**TDRD1, Tudor domain-containing protein 1, Homo sapiens [Q9BXT4]**

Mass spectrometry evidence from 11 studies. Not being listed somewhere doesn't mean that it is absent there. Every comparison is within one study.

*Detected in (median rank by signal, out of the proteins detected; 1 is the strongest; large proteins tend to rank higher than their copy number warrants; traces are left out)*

* testis; no. 450 of 5700 (1 study)
* VCaP cells; no. 1900 of 6300 (2 studies, 1700 to 2000)
* prostate tumor orthograft (Homo sapiens with Mus musculus); no. 2100 of 3100 (1 study)

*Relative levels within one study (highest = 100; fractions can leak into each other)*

* SK-BR-3 cells 100, HCC1954 cells 56, LCC2 cells 32, HCC70 cells 23, down to MCF7 cells 15

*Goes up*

* ancestral SARS-CoV-2 (7 days) vs UV-inactivated ancestral virus, in human Calu-3 lung adenocarcinoma cells: 1.6x (n=3)
* ancestral SARS-CoV-2 (7 days) vs not infected, in human Calu-3 lung adenocarcinoma cells: 1.7x (n=3)
* alpha variant SARS-CoV-2 (7 days) vs not infected, in human Calu-3 lung adenocarcinoma cells: 1.8x (n=3)
* VZV infection (30 h) vs uninfected, in human SK-N-BE2 neuroblastoma cells: 1.6x (n=4)

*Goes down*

* long-term estrogen-deprived (LTED) cells in their own estrogen-free medium vs parental cells in normal medium, in human MCF7 breast cancer cells: quantified only in parental (n=3)
* long-term estrogen deprivation vs parental regular medium, in human MCF7 breast cancer cells: 2.5x (n=3)
* cysteine-free medium vs complete medium (24 h), in human SKBR3 cells: 2.8x (n=4)
* 10-fold excess cysteine vs complete medium (24 h), in human SKBR3 cells: 1.7x (n=3)
* 1 nM R1881 for 14 h vs DMSO, in human VCaP prostate cancer cells after 2 days in hormone-deprived medium: 1.6x (n=3)

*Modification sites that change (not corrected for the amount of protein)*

* T471 and/or T472 phosphorylation (Q9BXT4): kinase-dead DYRK1A(K188R)-SFB vs wild-type DYRK1A-SFB overexpression, in human RPE-1 retinal pigment epithelial cells: 1.4x lower (n=4)